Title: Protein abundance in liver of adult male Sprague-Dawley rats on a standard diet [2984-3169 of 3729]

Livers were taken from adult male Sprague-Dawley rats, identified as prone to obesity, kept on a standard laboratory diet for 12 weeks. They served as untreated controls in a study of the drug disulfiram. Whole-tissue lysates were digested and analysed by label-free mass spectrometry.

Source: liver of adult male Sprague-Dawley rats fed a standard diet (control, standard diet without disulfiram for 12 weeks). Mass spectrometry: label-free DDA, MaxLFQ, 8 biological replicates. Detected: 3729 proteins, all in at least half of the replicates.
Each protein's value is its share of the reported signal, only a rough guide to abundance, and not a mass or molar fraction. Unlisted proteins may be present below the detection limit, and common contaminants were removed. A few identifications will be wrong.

Rank	Gene	Accession	Protein	Amount (ppm)	Found in
2984	Prpf4	D4A7J8	U4/U6 small nuclear ribonucleoprotein Prp4	5.9	7/8
2985	Yars2	Q5I0L3	Tyrosine--tRNA ligase, mitochondrial	5.9	7/8
2986	Ube2g2	B2RYD0	Ubiquitin-conjugating enzyme E2G 2	5.9	7/8
2987	Jchain	G3V6G1	Joining chain of multimeric IgA and IgM	5.9	8/8
2988	Dpp7	Q9EPB1	Dipeptidyl peptidase 2	5.8	8/8
2989	Bles03	Q566Q8	UPF0696 protein C11orf68 homolog	5.8	8/8
2990	Zpr1	D3ZWN1	Zinc finger protein ZPR1	5.8	8/8
2991	Aspa	Q9R1T5	Aspartoacylase	5.8	7/8
2992	Arvcf	B4F7F3	Splicing regulator ARVCF	5.8	8/8
2993	Dus3l	Q3KRC5	tRNA-dihydrouridine(47) synthase [NAD(P)(+)]-like	5.8	8/8
2994	Rab33b	F1LW77	small monomeric GTPase	5.8	8/8
2995	Lbr	O08984	Delta(14)-sterol reductase LBR	5.8	6/8
2996	Pfdn6	Q6MGC4	Prefoldin subunit 6	5.8	6/8
2997	Gucy1b1	P20595	Guanylate cyclase soluble subunit beta-1	5.8	8/8
2998	Psme4	A0A0G2K9R9	Proteasome activator complex subunit 4	5.8	8/8
2999	Mon2	D3ZCG3	Protein MON2 homolog	5.8	8/8
3000	Mov10	D3ZUC2	RNA helicase	5.8	8/8
3001	Agfg2	A0A0G2K7G2	ArfGAP with FG repeats 2	5.7	8/8
3002	Nup153	P49791	Nuclear pore complex protein Nup153	5.7	8/8
3003	Adh1c	A0A0G2JW98	Alcohol dehydrogenase 1	5.7	6/8
3004	Gnaq	P82471	Guanine nucleotide-binding protein G(q) subunit alpha	5.7	8/8
3005	Ptpn12	G3V7Q4	Protein-tyrosine-phosphatase	5.7	8/8
3006	Pin4	M0RCP9	Peptidyl-prolyl cis-trans isomerase	5.7	8/8
3007	Cygb	Q921A4	Cytoglobin	5.7	8/8
3008	Creld1	Q4V7F2	Protein disulfide isomerase Creld1	5.7	8/8
3009	Zfpl1	M0RCA3	Zinc finger protein-like 1	5.7	8/8
3010	C1s	Q6P6T1	Complement C1s subcomponent	5.7	8/8
3011	Cd14	Q63691	Monocyte differentiation antigen CD14	5.7	8/8
3012	Tmx2	Q5XIK2	Thioredoxin-related transmembrane protein 2	5.7	8/8
3013	Commd4	A0A0G2K6N9	COMM domain containing 4	5.7	8/8
3014	Stk3	O54748	Serine/threonine-protein kinase 3	5.7	7/8
3015	Add3	Q62847	Gamma-adducin	5.7	8/8
3016	Prpf31	D3ZI68	U4/U6 small nuclear ribonucleoprotein Prp31	5.7	8/8
3017	Fuca1	P17164	Tissue alpha-L-fucosidase	5.6	8/8
3018	Timm10b	Q9R1B1	Mitochondrial import inner membrane translocase subunit Tim10 B	5.6	7/8
3019	Rabggtb	Q08603	Geranylgeranyl transferase type-2 subunit beta	5.6	6/8
3020	Mrps9	B0BN68		5.6	8/8
3021	Alg11	D3ZCQ2	GDP-Man:Man(3)GlcNAc(2)-PP-Dol alpha-1,2-mannosyltransferase	5.6	8/8
3022	Nmnat1	A0JPJ0	Nicotinamide-nucleotide adenylyltransferase	5.6	8/8
3023	Mfn1	Q8R4Z9	Mitofusin-1	5.6	8/8
3024	Mindy3	D3Z916	Ubiquitin carboxyl-terminal hydrolase MINDY	5.6	8/8
3025	Ctsf	Q499S6	Cathepsin F	5.6	8/8
3026	Syvn1	F7FG68	RING-type E3 ubiquitin transferase	5.6	8/8
3027	Itgb2	B2RYB8	Integrin beta	5.6	8/8
3028	Lsr	Q9WU74	Lipolysis-stimulated lipoprotein receptor	5.6	8/8
3029	Yif1a	B0BMV4	Protein YIF1	5.6	8/8
3030	Mindy1	Q5BJQ2	Ubiquitin carboxyl-terminal hydrolase MINDY-1	5.5	8/8
3031	Larp4b	D3ZF45	La ribonucleoprotein 4B	5.5	8/8
3032	Edc4	Q3ZAV8	Enhancer of mRNA-decapping protein 4	5.5	8/8
3033	Fn3krp	B2RYN1	protein-ribulosamine 3-kinase	5.5	8/8
3034	Rnps1	Q6AYK1	RNA-binding protein with serine-rich domain 1	5.5	6/8
3035	Gimd1	B0BMZ3	GTPase IMAP family member GIMD1	5.5	8/8
3036	Ptprf	Q64604	Receptor-type tyrosine-protein phosphatase F	5.5	8/8
3037	Igfbp4	P21744	Insulin-like growth factor-binding protein 4	5.5	8/8
3038	Ube3a	F1M7B8	Ubiquitin-protein ligase E3A	5.5	8/8
3039	Fbxo3	D4ABP9	F-box only protein 3	5.5	8/8
3040	Ppp6r1	D3ZG37		5.5	8/8
3041	Igkvl11	F1LUS1	Immunoglobulin kappa variable like 14	5.5	7/8
3042	St3gal6	P61943	Type 2 lactosamine alpha-2,3-sialyltransferase	5.5	8/8
3043	Cpd	Q9JHW1	Carboxypeptidase D	5.5	8/8
3044	Tgap1l3	D3ZH11	Rho-GAP domain-containing protein	5.4	8/8
3045	Polr2h	G3V678	DNA-directed RNA polymerases I, II, and III subunit RPABC3	5.4	8/8
3046	Ncstn	Q8CGU6	Nicastrin	5.4	8/8
3047	Fam83h	D3ZRK0	Family with sequence similarity 83, member H	5.4	7/8
3048	Ppp1r8	B1WC70		5.4	7/8
3049	Ang2	Q5GAM5	Angiogenin ribonuclease 2	5.4	8/8
3050	Gtpbp1	D2XV59	GTP-binding protein 1	5.4	8/8
3051	Tm9sf1	Q66HF2	Transmembrane 9 superfamily member 1	5.4	8/8
3052	Amy1a	E9PSQ1	Alpha-amylase	5.4	8/8
3053	Osbpl1a	Q8K4M9	Oxysterol-binding protein-related protein 1	5.4	7/8
3054	Washc3	D3ZKX1	WASH complex subunit 3	5.4	8/8
3055	Ifi30	Q499T2	Gamma-interferon-inducible lysosomal thiol reductase	5.4	8/8
3056	Ubqln4	D4A3P1	Ubiquilin-4	5.4	8/8
3057	Tomm6	D3ZJS3		5.4	6/8
3058	Ankrd28	F1M400	Ankyrin repeat domain 28	5.4	8/8
3059	Arih2	D3ZJB8	E3 ubiquitin-protein ligase ARIH2	5.4	6/8
3060	Nufip2	D3ZC82	Nuclear FMR1 interacting protein 2	5.3	7/8
3061	Ago2	Q9QZ81	Protein argonaute-2	5.3	8/8
3062	A0A0G2JUD4	A0A0G2JUD4		5.3	6/8
3063	Clec2d11	Q0H8B9	C-type lectin domain family 2 member D11	5.3	8/8
3064	Srsf6	G3V6S8	Serine/arginine-rich splicing factor 6	5.3	8/8
3065	Pnkp	Q6AXV0	Bifunctional polynucleotide phosphatase/kinase	5.3	8/8
3066	Pelo	Q5XIP1	Protein pelota homolog	5.3	8/8
3067	Clcc1	Q9WU61	Chloride channel CLIC-like protein 1	5.3	8/8
3068	Nt5c3a	B2GUX5	5-nucleotidase	5.3	8/8
3069	Hscb	D3ZME7	Iron-sulfur cluster co-chaperone protein HscB	5.3	8/8
3070	Ppat	P35433	Amidophosphoribosyltransferase	5.3	8/8
3071	Dcn	Q01129	Decorin	5.3	6/8
3072	Slc4a4	Q9JI66	Electrogenic sodium bicarbonate cotransporter 1	5.3	7/8
3073	Elmo3	Q499U2	Engulfment and cell motility protein 3	5.3	8/8
3074	Rabl3	D4A1C1		5.3	8/8
3075	Map1lc3b/Map1lc3a	Q62625	Microtubule-associated protein 1 light chain 3 beta	5.3	8/8
3076	Ptgfrn	Q62786	Prostaglandin F2 receptor negative regulator	5.2	8/8
3077	Hdac2	F7ENH8	Histone deacetylase	5.2	8/8
3078	Nudt4	Q99MY2	Diphosphoinositol polyphosphate phosphohydrolase 2	5.2	8/8
3079	Pip4k2c	O88370	Phosphatidylinositol 5-phosphate 4-kinase type-2 gamma	5.2	7/8
3080	Rras2	Q5BJU0	RAS related 2	5.2	8/8
3081	Nadsyn1	Q812E8	Glutamine-dependent NAD(+) synthetase	5.2	8/8
3082	Ezr	P31977	Ezrin	5.2	8/8
3083	Dnajc13	D3ZN27	DnaJ heat shock protein family (Hsp40) member C13	5.2	8/8
3084	Farp1	F1LYQ8	FERM, ARHGEF and pleckstrin domain-containing protein 1	5.2	8/8
3085	Cstf1	Q5BJQ6	Cleavage stimulation factor subunit 1	5.1	8/8
3086	Prune1	Q6AYG3	Exopolyphosphatase PRUNE1	5.1	8/8
3087	Pik3r1	Q63787	Phosphatidylinositol 3-kinase regulatory subunit alpha	5.1	8/8
3088	Uba7	A0A0G2K735	Ubiquitin-like modifier activating enzyme 7	5.1	8/8
3089	Mrpl45	D4A104	Large ribosomal subunit protein mL45	5.1	8/8
3090	C1r	B5DEH7	Complement C1r subcomponent	5.1	7/8
3091	Tmem120a	Q5HZE2	Transmembrane protein 120A	5.1	8/8
3092	Commd10	Q68FS9	COMM domain containing 10	5.1	7/8
3093	A0A0G2JWG0	A0A0G2JWG0		5.1	8/8
3094	Coa3	D3Z9I1	Cytochrome c oxidase assembly factor 3	5.1	5/8
3095	Ybx3	Q62764	Y-box-binding protein 3	5.1	8/8
3096	Gosr1	Q62931	Golgi SNAP receptor complex member 1	5.1	6/8
3097	Cavin2	Q66H98	Caveolae-associated protein 2	5.1	8/8
3098	Exoc2	O54921	Exocyst complex component 2	5.1	7/8
3099	Cwf19l1	D3Z863	CWF19-like protein 1	5.1	8/8
3100	Kank2	D3ZD05	KN motif and ankyrin repeat domain-containing protein 2	5	8/8
3101	Psip1	Q812D1	PC4 and SFRS1-interacting protein	5	8/8
3102	Htatsf1	D4A997	17S U2 SnRNP complex component HTATSF1	5	8/8
3103	Znrf2	M0RBD9	E3 ubiquitin-protein ligase ZNRF2	5	8/8
3104	Ppp2r5e	D3ZHI9	Serine/threonine-protein phosphatase 2A 56 kDa regulatory subunit	5	8/8
3105	Pde4dip	Q9WUJ3	Myomegalin	5	5/8
3106	Oas1a	Q05961	2'-5'-oligoadenylate synthase 1A	5	7/8
3107	Msr1	D3ZDS2	Macrophage scavenger receptor 1	5	8/8
3108	Cherp	D3ZAX5	Calcium homeostasis endoplasmic reticulum protein	5	8/8
3109	Hbe1	O88752	Globin b1	4.9	4/8
3110	Bag5	Q5QJC9	BAG family molecular chaperone regulator 5	4.9	7/8
3111	Gch1	P22288	GTP cyclohydrolase 1	4.9	8/8
3112	Dctn4	Q9QUR2	Dynactin subunit 4	4.9	8/8
3113	Vti1a	Q9JI51	Vesicle transport through interaction with t-SNAREs homolog 1A	4.9	8/8
3114	Actr10	Q5M9F7	Actin-related protein 10	4.9	7/8
3115	Akr1b8	G3V786		4.9	4/8
3116	Abcd1	D3ZHR2	ATP-binding cassette sub-family D member 1	4.9	8/8
3117	Nup58	P70581	Nucleoporin p58/p45	4.9	8/8
3118	Dock8	F1LPG2	Dedicator of cytokinesis 8	4.9	8/8
3119	Eny2	D3ZWF5	Transcription and mRNA export factor ENY2	4.9	8/8
3120	Parl	Q3B8P0	Presenilin-associated rhomboid-like protein, mitochondrial	4.8	8/8
3121	Plgrkt	D4ACN8	Plasminogen receptor (KT)	4.8	6/8
3122	Cd48	P10252	CD48 antigen	4.8	8/8
3123	Mrpl4	D4A131	Large ribosomal subunit protein uL4m	4.8	8/8
3124	Kras	P08644	GTPase KRas	4.8	6/8
3125	Ckap4	D3ZH41	Cytoskeleton-associated protein 4	4.8	6/8
3126	Mocs1	D3ZVG1		4.8	8/8
3127	Inpp1	Q5RJK6		4.8	8/8
3128	Rraga/RragB	Q63486	Ras-related GTP-binding protein A	4.8	8/8
3129	Wdr11	D3Z9L5	WD repeat domain 11	4.8	7/8
3130	Dnajc1	F1LVX1	DnaJ homolog subfamily C member 1	4.8	8/8
3131	Myef2	D4AEI5	Myelin expression factor 2	4.8	8/8
3132	Mpeg1	Q9WV57	Macrophage-expressed gene 1 protein	4.8	8/8
3133	Pbdc1	G3V6C3	Polysaccharide biosynthesis domain containing 1	4.8	8/8
3134	Smpd2	Q9ET64	Sphingomyelin phosphodiesterase 2	4.8	8/8
3135	Rhod	D4ADM8	Ras homolog family member D	4.8	8/8
3136	Ap3m1	P53676	AP-3 complex subunit mu-1	4.8	8/8
3137	Aox2	Q5QE78	Aldehyde oxidase 2	4.8	8/8
3138	Igf2r	G3V824	Cation-independent mannose-6-phosphate receptor	4.8	6/8
3139	Mrpl49	Q7TP77	Large ribosomal subunit protein mL49	4.8	8/8
3140	Commd2	D3ZLN7	COMM domain containing 2	4.8	7/8
3141	Usp39	B2GV41	Ubiquitin carboxyl-terminal hydrolase 39	4.8	8/8
3142	Rab43	Q53B90	Ras-related protein Rab-43	4.8	8/8
3143	Reep3	D4A0H1	Receptor expression-enhancing protein	4.7	8/8
3144	Cdkn2aip	Q5U2X0	CDKN2A-interacting protein	4.7	8/8
3145	Exosc5	F1LSX7	Exosome component 5	4.7	8/8
3146	Bud31	O70454	Protein BUD31 homolog	4.7	7/8
3147	Tomm34	Q3KRD5	Mitochondrial import receptor subunit TOM34	4.7	6/8
3148	Sdf2	D4A4H5	Stromal cell derived factor 2	4.7	7/8
3149	Bola3	D3ZT98	BolA-like protein 3	4.7	8/8
3150	Mtrf1l	Q4V7E5	Peptide chain release factor 1-like, mitochondrial	4.7	8/8
3151	Magi1	Q4L1J4	Membrane-associated guanylate kinase, WW and PDZ domain-containing protein 1	4.7	8/8
3152	Npm3	D3ZYK9	Nucleoplasmin-3	4.7	6/8
3153	Mpi	Q68FX1	Mannose-6-phosphate isomerase	4.7	7/8
3154	Stap2	M0R887	Signal-transducing adaptor protein 2	4.7	7/8
3155	Pef1	Q641Z8	Peflin	4.7	5/8
3156	Sh2d4a	Q6AYC8	SH2 domain-containing protein 4A	4.7	5/8
3157	Usp19	Q6J1Y9	Ubiquitin carboxyl-terminal hydrolase 19	4.7	8/8
3158	Hccs	D3ZL85	Holocytochrome c-type synthase	4.7	8/8
3159	Trmt10c	Q5U2R4	tRNA methyltransferase 10 homolog C	4.7	7/8
3160	Cfdp1	Q75UQ2	Craniofacial development protein 1	4.6	7/8
3161	Yy2	P0C6P6	Transcription factor YY2	4.6	8/8
3162	Mrpl9	Q641X9	Large ribosomal subunit protein bL9m	4.6	8/8
3163	Nmi	F1LQS0	N-myc (and STAT) interactor	4.6	8/8
3164	Ubl5	A9UMW0	Ubiquitin-like protein 5	4.6	4/8
3165	Vkorc1l1	Q6TEK3	Vitamin K epoxide reductase complex subunit 1-like protein 1	4.6	5/8
3166	Mcpt1	P09650	Mast cell protease 1	4.6	5/8
3167	Rbm22	Q4V7D7	Pre-mRNA-splicing factor RBM22	4.6	5/8
3168	Ykt6	Q5EGY4	Synaptobrevin homolog YKT6	4.6	8/8
3169	Hgfac	Q5EBA7	Hepatocyte growth factor activator serine protease	4.6	8/8